Flavobacterium johnsoniae Fjoh_4816, Uncharacterized conserved protein UCP016719

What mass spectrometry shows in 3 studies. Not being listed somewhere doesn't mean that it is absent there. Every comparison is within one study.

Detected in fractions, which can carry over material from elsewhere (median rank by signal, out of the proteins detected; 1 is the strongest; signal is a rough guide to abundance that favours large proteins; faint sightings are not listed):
- cultured cells, culture medium	rank 180 of 1200 (1 study)
- cultured cells, soluble fraction	rank 500 of 2400 (1 study)
- cultured cells, outer membrane	rank 440 of 1800 (1 study)
- cultured cells, membranes	rank 470 of 1600 (1 study)